== Rattus norvegicus Upstream stimulatory factor 2 (Usf2) ==

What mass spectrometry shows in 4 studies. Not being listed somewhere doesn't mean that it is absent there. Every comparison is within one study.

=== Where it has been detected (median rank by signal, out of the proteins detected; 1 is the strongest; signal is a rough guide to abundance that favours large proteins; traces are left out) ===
NR8383 cells  rank 3200 of 6000 (1 study)
INS-1E cells  rank 4200 of 10000 (1 study)
glomerulus  rank 3700 of 6200 (1 study)
bone marrow mesenchymal stromal cells  rank 5000 of 7300 (1 study)

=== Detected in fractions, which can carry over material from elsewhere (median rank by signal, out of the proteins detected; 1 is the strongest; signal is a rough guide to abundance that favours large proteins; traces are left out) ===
INS-1E cells, nucleus  rank 1900 of 9300 (1 study)

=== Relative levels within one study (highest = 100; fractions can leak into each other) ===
fractions of INS-1E cells: nucleus 100, membranes 36, whole 29, cytoplasm 8

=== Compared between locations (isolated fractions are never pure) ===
cytoplasm vs total lysate, in Rattus norvegicus INS-1E cells: 5.1× lower (n=3)
nucleus vs total lysate, in Rattus norvegicus INS-1E cells: 3.3× higher (n=3)